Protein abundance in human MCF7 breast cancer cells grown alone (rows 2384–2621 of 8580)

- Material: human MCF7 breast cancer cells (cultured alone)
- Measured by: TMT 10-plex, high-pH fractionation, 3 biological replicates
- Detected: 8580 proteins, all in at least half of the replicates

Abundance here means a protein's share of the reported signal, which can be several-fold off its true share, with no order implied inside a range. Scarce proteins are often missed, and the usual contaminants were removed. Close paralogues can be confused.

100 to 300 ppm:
{"Symbol": "ACOX3", "Name": "Peroxisomal acyl-coenzyme A oxidase 3"}
{"Symbol": "ATP5J2-PTCD1", "Name": "Protein ATP5J2-PTCD1"}
{"Symbol": "ATP6AP1", "Name": "V-type proton ATPase subunit S1"}
{"Symbol": "BCL9L", "Name": "B-cell CLL/lymphoma 9-like protein"}
{"Symbol": "CCDC22", "Name": "Coiled-coil domain-containing protein 22"}
{"Symbol": "CCZ1B", "Name": "Vacuolar fusion protein CCZ1 homolog B"}
{"Symbol": "DCTN3", "Name": "Dynactin subunit 3"}
{"Symbol": "DIAPH2", "Name": "Protein diaphanous homolog 2"}
{"Symbol": "DPM1", "Name": "Dolichol-phosphate mannosyltransferase subunit 1"}
{"Symbol": "EHHADH", "Name": "Peroxisomal bifunctional enzyme"}
{"Symbol": "EIF2D", "Name": "Eukaryotic translation initiation factor 2D"}
{"Symbol": "EIF4E", "Name": "Eukaryotic translation initiation factor 4E"}
{"Symbol": "ENO2", "Name": "Gamma-enolase"}
{"Symbol": "ESRP2", "Name": "Epithelial splicing regulatory protein 2"}
{"Symbol": "FABP5", "Name": "Fatty acid-binding protein 5"}
{"Symbol": "FLAD1", "Name": "FAD synthase"}
{"Symbol": "HID1", "Name": "Protein HID1"}
{"Symbol": "HSD17B11", "Name": "Estradiol 17-beta-dehydrogenase 11"}
{"Symbol": "IDH3G", "Name": "Isocitrate dehydrogenase [NAD] subunit gamma, mitochondrial"}
{"Symbol": "IQGAP3", "Name": "Ras GTPase-activating-like protein IQGAP3"}
{"Symbol": "MAGT1", "Name": "Magnesium transporter protein 1"}
{"Symbol": "MAP1S", "Name": "Microtubule-associated protein 1S"}
{"Symbol": "MMAB", "Name": "Corrinoid adenosyltransferase MMAB"}
{"Symbol": "MTCL2", "Name": "Microtubule cross-linking factor 2"}
{"Symbol": "NFIC", "Name": "Nuclear factor 1 C-type"}
{"Symbol": "NIP7", "Name": "60S ribosome subunit biogenesis protein NIP7 homolog"}
{"Symbol": "NOSIP", "Name": "Nitric oxide synthase-interacting protein"}
{"Symbol": "NRBP1", "Name": "Nuclear receptor-binding protein"}
{"Symbol": "OTUD6B", "Name": "OTU domain containing 6B, isoform CRA_b"}
{"Symbol": "OTULIN", "Name": "Ubiquitin thioesterase otulin"}
{"Symbol": "PACS1", "Name": "Phosphofurin acidic cluster sorting protein 1"}
{"Symbol": "PIGT", "Name": "GPI-anchor transamidase component PIGT"}
{"Symbol": "PML", "Name": "Protein PML"}
{"Symbol": "PNPO", "Name": "Pyridoxine-5'-phosphate oxidase"}
{"Symbol": "PPP2R5A", "Name": "Serine/threonine-protein phosphatase 2A 56 kDa regulatory subunit alpha isoform"}
{"Symbol": "PPP2R5C", "Name": "Serine/threonine-protein phosphatase 2A 56 kDa regulatory subunit gamma isoform"}
{"Symbol": "PRKRA", "Name": "Interferon-inducible double-stranded RNA-dependent protein kinase activator A"}
{"Symbol": "RRP15", "Name": "RRP15-like protein"}
{"Symbol": "SLMAP", "Name": "Sarcolemmal membrane-associated protein"}
{"Symbol": "SNRPC", "Name": "U1 small nuclear ribonucleoprotein C"}
{"Symbol": "SNX27", "Name": "Sorting nexin-27"}
{"Symbol": "SRSF10", "Name": "Serine/arginine-rich splicing factor 10"}
{"Symbol": "STX5", "Name": "Syntaxin-5"}
{"Symbol": "SULF2", "Name": "Extracellular sulfatase Sulf-2"}
{"Symbol": "SUMO2", "Name": "Small ubiquitin-related modifier 2"}
{"Symbol": "TAOK1", "Name": "Serine/threonine-protein kinase TAO1"}
{"Symbol": "TMEM87A", "Name": "Transmembrane protein 87A"}
{"Symbol": "UPF3B", "Name": "Regulator of nonsense transcripts 3B"}
{"Symbol": "VCPIP1", "Name": "Deubiquitinating protein VCPIP1"}
{"Symbol": "VPS13B", "Name": "Intermembrane lipid transfer protein VPS13B"}

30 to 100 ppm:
{"Gene": "AAR2", "Protein": "Protein AAR2 homolog"}
{"Gene": "AATF", "Protein": "Protein AATF"}
{"Gene": "ACAT2", "Protein": "Acetyl-CoA acetyltransferase, cytosolic"}
{"Gene": "ACOT2", "Protein": "Acyl-coenzyme A thioesterase 2, mitochondrial"}
{"Gene": "ACSL4", "Protein": "Long-chain-fatty-acid--CoA ligase 4"}
{"Gene": "ALDH16A1", "Protein": "Aldehyde dehydrogenase family 16 member A1"}
{"Gene": "ANAPC5", "Protein": "Anaphase-promoting complex subunit 5"}
{"Gene": "ANKRD50", "Protein": "Ankyrin repeat domain-containing protein 50"}
{"Gene": "APPBP2", "Protein": "Amyloid protein-binding protein 2"}
{"Gene": "ARHGAP17", "Protein": "Rho GTPase-activating protein 17"}
{"Gene": "ARL3", "Protein": "ADP-ribosylation factor-like protein 3"}
{"Gene": "ARMCX3", "Protein": "Armadillo repeat-containing X-linked protein 3"}
{"Gene": "ASAH1", "Protein": "Acid ceramidase"}
{"Gene": "ATP5F1D", "Protein": "ATP synthase F(1) complex subunit delta, mitochondrial"}
{"Gene": "ATP6AP2", "Protein": "Renin receptor"}
{"Gene": "BAG2", "Protein": "BAG family molecular chaperone regulator 2"}
{"Gene": "BAZ2A", "Protein": "Bromodomain adjacent to zinc finger domain protein 2A"}
{"Gene": "BCAM", "Protein": "Basal cell adhesion molecule"}
{"Gene": "BCR", "Protein": "Breakpoint cluster region protein"}
{"Gene": "BPNT2", "Protein": "Golgi-resident adenosine 3',5'-bisphosphate 3'-phosphatase"}
{"Gene": "CAMK2D", "Protein": "Calcium/calmodulin-dependent protein kinase type II subunit delta"}
{"Gene": "CAP2", "Protein": "Adenylyl cyclase-associated protein 2"}
{"Gene": "CASP8", "Protein": "Caspase-8"}
{"Gene": "CBS", "Protein": "Cystathionine beta-synthase"}
{"Gene": "CBX8", "Protein": "Chromobox protein homolog 8"}
{"Gene": "CDK5RAP2", "Protein": "CDK5 regulatory subunit-associated protein 2"}
{"Gene": "CERT1", "Protein": "Ceramide transfer protein"}
{"Gene": "CFDP1", "Protein": "Craniofacial development protein 1"}
{"Gene": "CHD6", "Protein": "Chromodomain-helicase-DNA-binding protein 6"}
{"Gene": "CHMP2B", "Protein": "Charged multivesicular body protein 2b"}
{"Gene": "CHMP5", "Protein": "Charged multivesicular body protein 5"}
{"Gene": "CHP1", "Protein": "Calcineurin B homologous protein 1"}
{"Gene": "CHTOP", "Protein": "Chromatin target of PRMT1 protein"}
{"Gene": "CIAPIN1", "Protein": "Anamorsin"}
{"Gene": "CISD2", "Protein": "CDGSH iron-sulfur domain-containing protein 2"}
{"Gene": "CLMN", "Protein": "Calmin"}
{"Gene": "CNPY3", "Protein": "Protein canopy homolog 3"}
{"Gene": "COG6", "Protein": "Conserved oligomeric Golgi complex subunit 6"}
{"Gene": "COX7A2L", "Protein": "Cytochrome c oxidase subunit 7A2-like, mitochondrial"}
{"Gene": "CPOX", "Protein": "Oxygen-dependent coproporphyrinogen-III oxidase, mitochondrial"}
{"Gene": "CTCF", "Protein": "Transcriptional repressor CTCF"}
{"Gene": "DAZAP1", "Protein": "DAZ-associated protein 1"}
{"Gene": "DBI", "Protein": "Acyl-CoA-binding protein"}
{"Gene": "DDB2", "Protein": "DNA damage-binding protein 2"}
{"Gene": "DDX55", "Protein": "ATP-dependent RNA helicase DDX55"}
{"Gene": "DENND4C", "Protein": "DENN domain-containing protein 4C"}
{"Gene": "DHX57", "Protein": "Putative ATP-dependent RNA helicase DHX57"}
{"Gene": "DIMT1", "Protein": "Dimethyladenosine transferase"}
{"Gene": "DIS3L2", "Protein": "DIS3-like exonuclease 2"}
{"Gene": "DLG5", "Protein": "Disks large homolog 5"}
{"Gene": "DNAJB12", "Protein": "DnaJ (Hsp40) homolog, subfamily B, member 12, isoform CRA_c"}
{"Gene": "DNAJB6", "Protein": "DnaJ homolog subfamily B member 6"}
{"Gene": "EEF1E1", "Protein": "Eukaryotic translation elongation factor 1 epsilon-1"}
{"Gene": "EEFSEC", "Protein": "Selenocysteine-specific elongation factor"}
{"Gene": "EFHD2", "Protein": "EF-hand domain-containing protein D2"}
{"Gene": "EIF2B2", "Protein": "Translation initiation factor eIF2B subunit beta"}
{"Gene": "EIF2B5", "Protein": "Translation initiation factor eIF2B subunit epsilon"}
{"Gene": "ELAVL1", "Protein": "ELAV-like protein 1"}
{"Gene": "EXOSC2", "Protein": "Exosome complex component RRP4"}
{"Gene": "EXOSC7", "Protein": "Exosome complex component RRP42"}
{"Gene": "F11R", "Protein": "Junctional adhesion molecule A"}
{"Gene": "FAF1", "Protein": "FAS-associated factor 1"}
{"Gene": "FECH", "Protein": "Ferrochelatase, mitochondrial"}
{"Gene": "FTL", "Protein": "Ferritin light chain"}
{"Gene": "FUCA2", "Protein": "Plasma alpha-L-fucosidase"}
{"Gene": "GADD45GIP1", "Protein": "Large ribosomal subunit protein mL64"}
{"Gene": "GAR1", "Protein": "H/ACA ribonucleoprotein complex subunit 1"}
{"Gene": "GATAD2B", "Protein": "Transcriptional repressor p66-beta"}
{"Gene": "GLYR1", "Protein": "Cytokine-like nuclear factor N-PAC"}
{"Gene": "GNA11", "Protein": "Guanine nucleotide-binding protein subunit alpha-11"}
{"Gene": "GSE1", "Protein": "Genetic suppressor element 1"}
{"Gene": "GTPBP6", "Protein": "Putative GTP-binding protein 6"}
{"Gene": "GUSB", "Protein": "Beta-glucuronidase"}
{"Gene": "GYS1", "Protein": "Glycogen [starch] synthase, muscle"}
{"Gene": "HDHD5", "Protein": "Haloacid dehalogenase-like hydrolase domain-containing 5"}
{"Gene": "HEATR5B", "Protein": "HEAT repeat-containing protein 5B"}
{"Gene": "HEBP2", "Protein": "Heme-binding protein 2"}
{"Gene": "HERC1", "Protein": "Probable E3 ubiquitin-protein ligase HERC1"}
{"Gene": "HSDL1", "Protein": "Inactive hydroxysteroid dehydrogenase-like protein 1"}
{"Gene": "KAT7", "Protein": "Histone acetyltransferase KAT7"}
{"Gene": "KIDINS220", "Protein": "Kinase D-interacting substrate of 220 kDa"}
{"Gene": "KIF20A", "Protein": "Kinesin-like protein KIF20A"}
{"Gene": "KIF21A", "Protein": "Kinesin-like protein KIF21A"}
{"Gene": "LAMB2", "Protein": "Laminin subunit beta-2"}
{"Gene": "MACROD1", "Protein": "ADP-ribose glycohydrolase MACROD1"}
{"Gene": "MAD2L1", "Protein": "Mitotic spindle assembly checkpoint protein MAD2A"}
{"Gene": "MAN1A2", "Protein": "Mannosyl-oligosaccharide 1,2-alpha-mannosidase IB"}
{"Gene": "MAP2K1", "Protein": "Dual specificity mitogen-activated protein kinase kinase 1"}
{"Gene": "MAPK14", "Protein": "Mitogen-activated protein kinase 14"}
{"Gene": "MEN1", "Protein": "Menin"}
{"Gene": "METTL13", "Protein": "eEF1A lysine and N-terminal methyltransferase"}
{"Gene": "MGST1", "Protein": "Microsomal glutathione S-transferase 1"}
{"Gene": "MICALL2", "Protein": "MICAL-like protein 2"}
{"Gene": "MRPL24", "Protein": "Large ribosomal subunit protein uL24m"}
{"Gene": "MRPL47", "Protein": "Large ribosomal subunit protein uL29m"}
{"Gene": "MRPS34", "Protein": "28S ribosomal protein S34, mitochondrial"}
{"Gene": "MRPS35", "Protein": "Small ribosomal subunit protein mS35"}
{"Gene": "MYO9B", "Protein": "Unconventional myosin-IXb"}
{"Gene": "NCOA5", "Protein": "Nuclear receptor coactivator 5"}
{"Gene": "NDUFB6", "Protein": "NADH dehydrogenase [ubiquinone] 1 beta subcomplex subunit 6"}
{"Gene": "NOL9", "Protein": "Polynucleotide 5'-hydroxyl-kinase NOL9"}
{"Gene": "NOP9", "Protein": "Nucleolar protein 9"}
{"Gene": "NR2F2", "Protein": "COUP transcription factor 2"}
{"Gene": "NRP1", "Protein": "Neuropilin-1"}
{"Gene": "NSD1", "Protein": "Histone-lysine N-methyltransferase, H3 lysine-36 specific"}
{"Gene": "NSUN5", "Protein": "28S rRNA (cytosine-C(5))-methyltransferase"}
{"Gene": "NUMB", "Protein": "Protein numb homolog"}
{"Gene": "OGFOD1", "Protein": "Prolyl 3-hydroxylase OGFOD1"}
{"Gene": "PALS1", "Protein": "Protein PALS1"}
{"Gene": "PATJ", "Protein": "InaD-like protein"}
{"Gene": "PAWR", "Protein": "PRKC apoptosis WT1 regulator protein"}
{"Gene": "PDLIM5", "Protein": "PDZ and LIM domain protein 5"}
{"Gene": "PFDN6", "Protein": "Prefoldin subunit 6"}
{"Gene": "PNKP", "Protein": "Bifunctional polynucleotide phosphatase/kinase"}
{"Gene": "PNO1", "Protein": "RNA-binding protein PNO1"}
{"Gene": "POGLUT1", "Protein": "Protein O-glucosyltransferase 1"}
{"Gene": "POLR1G", "Protein": "DNA-directed RNA polymerase I subunit RPA34"}
{"Gene": "POLR3B", "Protein": "DNA-directed RNA polymerase III subunit RPC2"}
{"Gene": "PPFIBP1", "Protein": "Liprin-beta-1"}
{"Gene": "PPIL1", "Protein": "Peptidyl-prolyl cis-trans isomerase-like 1"}
{"Gene": "PPIL3", "Protein": "Peptidyl-prolyl cis-trans isomerase"}
{"Gene": "PREB", "Protein": "Guanine nucleotide-exchange factor SEC12"}
{"Gene": "PRKCI", "Protein": "Protein kinase C iota type"}
{"Gene": "PSMG1", "Protein": "Proteasome assembly chaperone 1"}
{"Gene": "PSMG2", "Protein": "Proteasome assembly chaperone 2"}
{"Gene": "PTGFRN", "Protein": "Prostaglandin F2 receptor negative regulator"}
{"Gene": "PTRH2", "Protein": "Peptidyl-tRNA hydrolase 2, mitochondrial"}
{"Gene": "PWP1", "Protein": "Periodic tryptophan protein 1 homolog"}
{"Gene": "QRICH1", "Protein": "Transcriptional regulator QRICH1"}
{"Gene": "RAB5A", "Protein": "Ras-related protein Rab-5A"}
{"Gene": "RABEP2", "Protein": "Rab GTPase-binding effector protein 2"}
{"Gene": "RARS2", "Protein": "Probable arginine--tRNA ligase, mitochondrial"}
{"Gene": "RASA1", "Protein": "Ras GTPase-activating protein 1"}
{"Gene": "RBM34", "Protein": "RNA-binding protein 34"}
{"Gene": "RDH11", "Protein": "Retinol dehydrogenase 11"}
{"Gene": "RET", "Protein": "Proto-oncogene tyrosine-protein kinase receptor Ret"}
{"Gene": "RICTOR", "Protein": "Rapamycin-insensitive companion of mTOR"}
{"Gene": "RIPK1", "Protein": "Receptor-interacting serine/threonine-protein kinase 1"}
{"Gene": "RPRD1A", "Protein": "Regulation of nuclear pre-mRNA domain-containing protein 1A"}
{"Gene": "RPS6KA3", "Protein": "Ribosomal protein S6 kinase alpha-3"}
{"Gene": "RREB1", "Protein": "Ras-responsive element-binding protein 1"}
{"Gene": "RSBN1", "Protein": "Lysine-specific demethylase 9"}
{"Gene": "SCPEP1", "Protein": "Retinoid-inducible serine carboxypeptidase"}
{"Gene": "SKIC8", "Protein": "Superkiller complex protein 8"}
{"Gene": "SLC25A12", "Protein": "Electrogenic aspartate/glutamate antiporter SLC25A12, mitochondrial"}
{"Gene": "SLC27A2", "Protein": "Long-chain fatty acid transport protein 2"}
{"Gene": "SMNDC1", "Protein": "Survival of motor neuron-related-splicing factor 30"}
{"Gene": "SNRPE", "Protein": "Small nuclear ribonucleoprotein E"}
{"Gene": "SNX3", "Protein": "Sorting nexin-3"}
{"Gene": "SPECC1L", "Protein": "Cytospin-A"}
{"Gene": "SPTY2D1", "Protein": "Protein SPT2 homolog"}
{"Gene": "SQSTM1", "Protein": "Sequestosome-1"}
{"Gene": "SRPK2", "Protein": "SRSF protein kinase 2"}
{"Gene": "SRSF11", "Protein": "Serine/arginine-rich splicing factor 11"}
{"Gene": "STAU2", "Protein": "Double-stranded RNA-binding protein Staufen homolog 2"}
{"Gene": "STK11IP", "Protein": "Serine/threonine-protein kinase 11-interacting protein"}
{"Gene": "TACSTD2", "Protein": "Tumor-associated calcium signal transducer 2"}
{"Gene": "TBC1D5", "Protein": "TBC1 domain family member 5"}
{"Gene": "TDRD7", "Protein": "Tudor domain-containing protein 7"}
{"Gene": "THEM6", "Protein": "Protein THEM6"}
{"Gene": "TIAL1", "Protein": "Nucleolysin TIAR"}
{"Gene": "TMED3", "Protein": "Transmembrane emp24 domain-containing protein 3"}
{"Gene": "TOR1AIP2", "Protein": "Torsin-1A-interacting protein 2"}
{"Gene": "TRA2A", "Protein": "Transformer-2 protein homolog alpha"}
{"Gene": "TRAPPC9", "Protein": "Trafficking protein particle complex subunit 9"}
{"Gene": "TRIP13", "Protein": "Pachytene checkpoint protein 2 homolog"}
{"Gene": "TRIP4", "Protein": "Activating signal cointegrator 1"}
{"Gene": "TRIP6", "Protein": "Thyroid receptor-interacting protein 6"}
{"Gene": "TUT7", "Protein": "Terminal uridylyltransferase 7"}
{"Gene": "TXLNG", "Protein": "Gamma-taxilin"}
{"Gene": "UBA5", "Protein": "Ubiquitin-like modifier-activating enzyme 5"}
{"Gene": "UBE2Q1", "Protein": "Ubiquitin-conjugating enzyme E2 Q1"}
{"Gene": "UBFD1", "Protein": "Ubiquitin domain-containing protein UBFD1"}
{"Gene": "UFSP2", "Protein": "Ufm1-specific protease 2"}
{"Gene": "UIMC1", "Protein": "BRCA1-A complex subunit RAP80"}
{"Gene": "UTP11", "Protein": "Probable U3 small nucleolar RNA-associated protein 11"}
{"Gene": "VANGL1", "Protein": "Vang-like protein 1"}
{"Gene": "VPS16", "Protein": "Vacuolar protein sorting-associated protein 16 homolog"}
{"Gene": "VPS25", "Protein": "Vacuolar protein-sorting-associated protein 25"}
{"Gene": "VPS39", "Protein": "Vam6/Vps39-like protein"}
{"Gene": "VPS53", "Protein": "Vacuolar protein sorting-associated protein 53 homolog"}
{"Gene": "VPS8", "Protein": "Vacuolar protein sorting-associated protein 8 homolog"}
{"Gene": "WDR5", "Protein": "WD repeat-containing protein 5"}
{"Gene": "WRNIP1", "Protein": "ATPase WRNIP1"}
{"Gene": "YARS2", "Protein": "Tyrosine--tRNA ligase, mitochondrial"}
{"Gene": "YBX3", "Protein": "Y-box-binding protein 3"}
{"Gene": "ZHX2", "Protein": "Zinc fingers and homeoboxes protein 2"}
{"Gene": "ZRANB2", "Protein": "Zinc finger Ran-binding domain-containing protein 2"}